## RANBP2 Uncharacterized protein, Cavia porcellus

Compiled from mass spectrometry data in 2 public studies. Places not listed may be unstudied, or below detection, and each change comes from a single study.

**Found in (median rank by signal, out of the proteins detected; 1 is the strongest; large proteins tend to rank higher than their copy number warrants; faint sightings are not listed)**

- retina: no. 110 of 6600 (1 study)
- choroid: no. 200 of 6700 (1 study)
- sclera: no. 580 of 6100 (1 study)

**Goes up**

- left ventricle free wall of guinea pig hearts; aortic constriction plus isoproterenol heart failure vs sham control: 1.4× (n=4)